**NXF3 Nuclear RNA export factor 3 in Homo sapiens**

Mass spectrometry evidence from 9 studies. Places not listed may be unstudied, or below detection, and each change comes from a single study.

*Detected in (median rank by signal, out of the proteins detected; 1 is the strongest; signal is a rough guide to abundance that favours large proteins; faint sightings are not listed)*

  T2 cells  rank 2100 of 4700 (1 study)
  PLB-985 cells  rank 2700 of 5900 (1 study)
  HL-60 cells  rank 3000 of 5600 (2 studies, 2900 to 3000)
  AML cells  rank 3200 of 6200 (2 studies, 3000 to 3400)
  U937 cells  rank 4700 of 7300 (1 study)

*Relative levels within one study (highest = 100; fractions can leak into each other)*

  PLB-985 cells 100, ML-2 cells 31, SIG-M5 cells 30, OCI-AML2 cells 23, down to SET-2 cells 4

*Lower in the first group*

  venetoclax-azacitidine resistant subline vs parental, in human HL-60 acute myeloid leukemia cells: 2.3× (n=4)
  prostratin vs untreated, in human U937 promonocytic cells: 1.9× (n=3)
  DON vs untreated, in human U937 promonocytic cells: 2× (n=3)
  DON plus prostratin vs untreated, in human U937 promonocytic cells: 1.8× (n=3)

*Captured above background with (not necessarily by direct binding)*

  C/EBPα p42-BirA vs BirA alone, in neutravidin pull-downs of biotinylated proteins from human NB4 cells expressing BirA ligase: 3.4× (n=8)